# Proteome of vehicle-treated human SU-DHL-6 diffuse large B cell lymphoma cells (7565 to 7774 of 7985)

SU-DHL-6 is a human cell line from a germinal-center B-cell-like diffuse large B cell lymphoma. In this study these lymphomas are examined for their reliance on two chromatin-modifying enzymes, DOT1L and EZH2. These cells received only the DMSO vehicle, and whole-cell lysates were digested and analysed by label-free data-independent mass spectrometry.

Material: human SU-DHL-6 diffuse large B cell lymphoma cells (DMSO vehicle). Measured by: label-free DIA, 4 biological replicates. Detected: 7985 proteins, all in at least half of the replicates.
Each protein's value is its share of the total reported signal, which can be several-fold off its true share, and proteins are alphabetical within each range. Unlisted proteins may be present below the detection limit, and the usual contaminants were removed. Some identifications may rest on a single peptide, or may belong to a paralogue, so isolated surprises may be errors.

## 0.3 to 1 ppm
- ABCD1 ATP-binding cassette sub-family D member 1 [P33897]
- ADCY3 Adenylate cyclase type 3 [O60266]
- AKNA Microtubule organization protein AKNA [Q7Z591]
- AMACR Alpha-methylacyl-CoA racemase [Q9UHK6]
- ANKRA2 Ankyrin repeat family A protein 2 [Q9H9E1]
- ANKRD12 Ankyrin repeat domain-containing protein 12 [Q6UB98]
- APH1A Gamma-secretase subunit APH-1A [Q96BI3]
- ASB1 Ankyrin repeat and SOCS box protein 1 [Q9Y576]
- ATP10D Phospholipid-transporting ATPase VD [Q9P241]
- ATP6V0D2 V-type proton ATPase subunit d 2 [Q8N8Y2]
- ATXN7L1 Ataxin-7-like protein 1 [Q9ULK2]
- BBS2 BBSome complex member BBS2 [Q9BXC9]
- BBS7 BBSome complex member BBS7 [Q8IWZ6]
- BCLAF3 BCLAF1 and THRAP3 family member 3 [A2AJT9]
- BTN3A3 Butyrophilin subfamily 3 member A3 [O00478]
- C18orf32 UPF0729 protein C18orf32 [Q8TCD1]
- C19orf12 Protein C19orf12 [Q9NSK7]
- C6orf120 UPF0669 protein C6orf120 [Q7Z4R8]
- CAPN5 Calpain-5 [O15484]
- CCDC82 Coiled-coil domain-containing protein 82 [Q8N4S0]
- CCNYL1 Cyclin-Y-like protein 1 [Q8N7R7]
- CD68 Macrosialin [P34810]
- CDC42EP4 Cdc42 effector protein 4 [Q9H3Q1]
- CEP68 Centrosomal protein of 68 kDa [Q76N32]
- CEP83 Centrosomal protein of 83 kDa [Q9Y592]
- CHST7 Carbohydrate sulfotransferase 7 [Q9NS84]
- CNBP CCHC-type zinc finger nucleic acid binding protein [P62633]
- COMMD6 COMM domain-containing protein 6 [Q7Z4G1]
- CPEB4 Cytoplasmic polyadenylation element-binding protein 4 [Q17RY0]
- CTC1 CST complex subunit CTC1 [Q2NKJ3]
- DCLRE1B 5' exonuclease Apollo [Q9H816]
- DEAF1 Deformed epidermal autoregulatory factor 1 homolog [O75398]
- DERL3 Derlin-3 [Q96Q80]
- DIPK1B Divergent protein kinase domain 1B [Q5VUD6]
- DISC1 Disrupted in schizophrenia 1 protein [Q9NRI5]
- DMWD Dystrophia myotonica WD repeat-containing protein [Q09019]
- EID1 EP300-interacting inhibitor of differentiation 1 [Q9Y6B2]
- EURL Protein EURL homolog [Q9NYK6]
- EXT2 Exostosin-2 [Q93063]
- EXTL3 Exostosin-like 3 [O43909]
- FAM171A1 Protein FAM171A1 [Q5VUB5]
- FANCE Fanconi anemia group E protein [Q9HB96]
- FARP2 FERM, ARHGEF and pleckstrin domain-containing protein 2 [O94887]
- FJX1 Four-jointed box protein 1 [Q86VR8]
- FNIP1 Folliculin-interacting protein 1 [Q8TF40]
- FOXN3 Forkhead box protein N3 [O00409]
- FURIN Furin [P09958]
- GALNT10 Polypeptide N-acetylgalactosaminyltransferase 10 [Q86SR1]
- GARRE1 Granule associated Rac and RHOG effector protein 1 [O15063]
- GGNBP2 Gametogenetin-binding protein 2 [Q9H3C7]
- GUCD1 Protein GUCD1 [Q96NT3]
- HAGHL Hydroxyacylglutathione hydrolase-like protein [Q6PII5]
- HEMK1 MTRF1L release factor glutamine methyltransferase [Q9Y5R4]
- HMGXB4 HMG domain-containing protein 4 [Q9UGU5]
- HS3ST3A1 Heparan sulfate glucosamine 3-O-sulfotransferase 3A1 [Q9Y663]
- IPMK Inositol polyphosphate multikinase [Q8NFU5]
- ISG20 Interferon-stimulated gene 20 kDa protein [Q96AZ6]
- KIAA0040 Uncharacterized protein KIAA0040 [Q15053]
- KLHDC10 Kelch domain-containing protein 10 [Q6PID8]
- KLHL21 Kelch-like protein 21 [Q9UJP4]
- LATS1 Serine/threonine-protein kinase LATS1 [O95835]
- LGR6 Leucine-rich repeat-containing G-protein coupled receptor 6 [Q9HBX8]
- LHFPL2 LHFPL tetraspan subfamily member 2 protein [Q6ZUX7]
- MAP3K11 Mitogen-activated protein kinase kinase kinase 11 [Q16584]
- MAP3K3 Mitogen-activated protein kinase kinase kinase 3 [Q99759]
- MAPK8IP3 C-Jun-amino-terminal kinase-interacting protein 3 [Q9UPT6]
- MBTPS1 Membrane-bound transcription factor site-1 protease [Q14703]
- MED31 Mediator of RNA polymerase II transcription subunit 31 [Q9Y3C7]
- METAP1D Methionine aminopeptidase 1D, mitochondrial [Q6UB28]
- MOSPD3 Motile sperm domain-containing protein 3 [O75425]
- MRC2 C-type mannose receptor 2 [Q9UBG0]
- MT2A/MT1G/MT1X Metallothionein-2 [P02795]
- MYO18B Unconventional myosin-XVIIIb [Q8IUG5]
- NAA11 N-alpha-acetyltransferase 11 [Q9BSU3]
- NEK3 Serine/threonine-protein kinase Nek3 [P51956]
- NFIX Nuclear factor 1 X-type [Q14938]
- NHSL1 NHS-like protein 1 [Q5SYE7]
- NIPSNAP3B Protein NipSnap homolog 3B [Q9BS92]
- NRROS Transforming growth factor beta activator LRRC33 [Q86YC3]
- NUS1 Dehydrodolichyl diphosphate synthase complex subunit NUS1 [Q96E22]
- NXT2 NTF2-related export protein 2 [Q9NPJ8]
- OSER1 Oxidative stress-responsive serine-rich protein 1 [Q9NX31]
- OTUD7B OTU domain-containing protein 7B [Q6GQQ9]
- P4HTM Transmembrane prolyl 4-hydroxylase [Q9NXG6]
- PCDHA4 Protocadherin alpha-4 [Q9UN74]
- PGGHG Protein-glucosylgalactosylhydroxylysine glucosidase [Q32M88]
- PHF20L1 PHD finger protein 20-like protein 1 [A8MW92]
- PHLDA3 Pleckstrin homology-like domain family A member 3 [Q9Y5J5]
- PLXND1 Plexin-D1 [Q9Y4D7]
- PPP2R3C Serine/threonine-protein phosphatase 2A regulatory subunit B'' subunit gamma [Q969Q6]
- PPRC1 Peroxisome proliferator-activated receptor gamma coactivator-related protein 1 [Q5VV67]
- PTPN22 Tyrosine-protein phosphatase non-receptor type 22 [Q9Y2R2]
- R3HDM4 R3H domain-containing protein 4 [Q96D70]
- RAB34 Ras-related protein Rab-34 [Q9BZG1]
- RAB9B Ras-related protein Rab-9B [Q9NP90]
- RAP2A Ras-related protein Rap-2a [P10114]
- RASA4/RASA4B Ras GTPase-activating protein 4 [O43374]
- RHEBL1 GTPase RhebL1 [Q8TAI7]
- RNF216 E3 ubiquitin-protein ligase RNF216 [Q9NWF9]
- RNF6 E3 ubiquitin-protein ligase RNF6 [Q9Y252]
- RWDD2A RWD domain-containing protein 2A [Q9UIY3]
- S100PBP S100P-binding protein [Q96BU1]
- SAV1 Protein salvador homolog 1 [Q9H4B6]
- SCNM1 Sodium channel modifier 1 [Q9BWG6]
- SFMBT1 Scm-like with four MBT domains protein 1 [Q9UHJ3]
- SH3PXD2A SH3 and PX domain-containing protein 2A [Q5TCZ1]
- SLC16A13 Monocarboxylate transporter 13 [Q7RTY0]
- SLC25A28 Mitoferrin-2 [Q96A46]
- SLC8B1 Mitochondrial sodium/calcium exchanger protein [Q6J4K2]
- SMIM20 Small integral membrane protein 20 [Q8N5G0]
- SNX19 Sorting nexin-19 [Q92543]
- SOX12 Transcription factor SOX-12 [O15370]
- SPRTN DNA-dependent metalloprotease SPRTN [Q9H040]
- STARD10 START domain-containing protein 10 [Q9Y365]
- STAT5A Signal transducer and activator of transcription 5A [P42229]
- STRIP2 Striatin-interacting protein 2 [Q9ULQ0]
- TAF1A TATA box-binding protein-associated factor RNA polymerase I subunit A [Q15573]
- TASP1 Threonine aspartase 1 [Q9H6P5]
- TBL1Y F-box-like/WD repeat-containing protein TBL1Y [Q9BQ87]
- TEPSIN AP-4 complex accessory subunit Tepsin [Q96N21]
- TFPT TCF3 fusion partner [P0C1Z6]
- TIMM10B Mitochondrial import inner membrane translocase subunit Tim10 B [Q9Y5J6]
- TIMP2 Metalloproteinase inhibitor 2 [P16035]
- TLCD4 TLC domain-containing protein 4 [Q96MV1]
- TMEM168 Transmembrane protein 168 [Q9H0V1]
- TMEM38A Trimeric intracellular cation channel type A [Q9H6F2]
- TNFAIP8L1 Tumor necrosis factor alpha-induced protein 8-like protein 1 [Q8WVP5]
- TOB2 Protein Tob2 [Q14106]
- TRERF1 Transcriptional-regulating factor 1 [Q96PN7]
- TRIM23 E3 ubiquitin-protein ligase TRIM23 [P36406]
- TRIM68 E3 ubiquitin-protein ligase TRIM68 [Q6AZZ1]
- TULP3 Tubby-related protein 3 [O75386]
- UBXN2A UBX domain-containing protein 2A [P68543]
- UBXN2B UBX domain-containing protein 2B [Q14CS0]
- ULBP2 UL16-binding protein 2 [Q9BZM5]
- WASHC2C WASH complex subunit 2C [Q9Y4E1]
- WHAMM WASP homolog-associated protein with actin, membranes and microtubules [Q8TF30]
- WIPF2 WAS/WASL-interacting protein family member 2 [Q8TF74]
- ZBED4 Zinc finger BED domain-containing protein 4 [O75132]
- ZC3H10 Zinc finger CCCH domain-containing protein 10 [Q96K80]
- ZMAT3 Zinc finger matrin-type protein 3 [Q9HA38]
- ZNF101 Zinc finger protein 101 [Q8IZC7]
- ZNF124 Zinc finger protein 124 [Q15973]
- ZNF507 Zinc finger protein 507 [Q8TCN5]
- ZNF770 Zinc finger protein 770 [Q6IQ21]

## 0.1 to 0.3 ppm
- ABRAXAS1 BRCA1-A complex subunit Abraxas 1 [Q6UWZ7]
- ADGRE2 Adhesion G protein-coupled receptor E2 [Q9UHX3]
- ADGRL1 Adhesion G protein-coupled receptor L1 [O94910]
- AGGF1 Angiogenic factor with G patch and FHA domains 1 [Q8N302]
- AXIN1 Axin-1 [O15169]
- BICRAL BRD4-interacting chromatin-remodeling complex-associated protein-like [Q6AI39]
- BRF2 Transcription factor IIIB 50 kDa subunit [Q9HAW0]
- C22orf39 Synaptic plasticity regulator PANTS [Q6P5X5]
- CCT6B T-complex protein 1 subunit zeta-2 [Q92526]
- CD48 CD48 antigen [P09326]
- CHI3L2 Chitinase-3-like protein 2 [Q15782]
- CRISPLD1 Cysteine-rich secretory protein LCCL domain-containing 1 [Q9H336]
- CYP4V2 Cytochrome P450 4V2 [Q6ZWL3]
- CYTH3 Cytohesin-3 [O43739]
- DHDDS Dehydrodolichyl diphosphate synthase complex subunit DHDDS [Q86SQ9]
- ENDOV Endonuclease V [Q8N8Q3]
- ENKD1 Enkurin domain-containing protein 1 [Q9H0I2]
- FAAH Fatty-acid amide hydrolase 1 [O00519]
- GLMP Glycosylated lysosomal membrane protein [Q8WWB7]
- GNG7 Guanine nucleotide-binding protein G(I)/G(S)/G(O) subunit gamma-7 [O60262]
- GTF2H2C General transcription factor IIH subunit 2-like protein [Q6P1K8]
- HOMER3 Homer protein homolog 3 [Q9NSC5]
- ID4 DNA-binding protein inhibitor ID-4 [P47928]
- IDUA Alpha-L-iduronidase [P35475]
- JADE2 E3 ubiquitin-protein ligase Jade-2 [Q9NQC1]
- KCTD1 BTB/POZ domain-containing protein KCTD1 [Q719H9]
- KIAA1549 UPF0606 protein KIAA1549 [Q9HCM3]
- KPTN KICSTOR complex protein kaptin [Q9Y664]
- LYL1 Protein lyl-1 [P12980]
- MAP4K3 Mitogen-activated protein kinase kinase kinase kinase 3 [Q8IVH8]
- MCOLN1 Mucolipin-1 [Q9GZU1]
- MTBP Mdm2-binding protein [Q96DY7]
- MUS81 Structure-specific endonuclease subunit MUS81 [Q96NY9]
- NCOA1 Nuclear receptor coactivator 1 [Q15788]
- NEIL2 Endonuclease 8-like 2 [Q969S2]
- NLGN2 Neuroligin-2 [Q8NFZ4]
- OTX1 Homeobox protein OTX1 [P32242]
- PALB2 Partner and localizer of BRCA2 [Q86YC2]
- PCDH9 Protocadherin-9 [Q9HC56]
- PHETA1 Sesquipedalian-1 [Q8N4B1]
- PLAGL2 Zinc finger protein PLAGL2 [Q9UPG8]
- PLPP1 Phospholipid phosphatase 1 [O14494]
- PNMA1 Paraneoplastic antigen Ma1 [Q8ND90]
- PTGDR Prostaglandin D2 receptor [Q13258]
- RNF24 RING finger protein 24 [Q9Y225]
- RNF5 E3 ubiquitin-protein ligase RNF5 [Q99942]
- RTEL1 Regulator of telomere elongation helicase 1 [Q9NZ71]
- SARAF Store-operated calcium entry-associated regulatory factor [Q96BY9]
- SENP2 Sentrin-specific protease 2 [Q9HC62]
- SETD1B Histone-lysine N-methyltransferase SETD1B [Q9UPS6]
- SLC35B4 Nucleotide sugar transporter SLC35B4 [Q969S0]
- SLCO4A1 Solute carrier organic anion transporter family member 4A1 [Q96BD0]
- SLF1 SMC5-SMC6 complex localization factor protein 1 [Q9BQI6]
- SMIM7 Small integral membrane protein 7 [Q9BQ49]
- SMUG1 Single-strand selective monofunctional uracil DNA glycosylase [Q53HV7]
- SSX2IP Afadin- and alpha-actinin-binding protein [Q9Y2D8]
- SUMF1 Formylglycine-generating enzyme [Q8NBK3]
- THUMPD2 U6 snRNA (guanine-N(2))-methyltransferase THUMPD2 [Q9BTF0]
- TMEM183A Transmembrane protein 183A [Q8IXX5]
- TMEM94 Transmembrane protein 94 [Q12767]
- TULP4 Tubby-related protein 4 [Q9NRJ4]
- ZNF611 Zinc finger protein 611 [Q8N823]
- ZNF652 Zinc finger protein 652 [Q9Y2D9]
- ZNF747 Zinc finger protein 747 [Q9BV97]
- ZNF799/ZNF443 Zinc finger protein 799 [Q96GE5]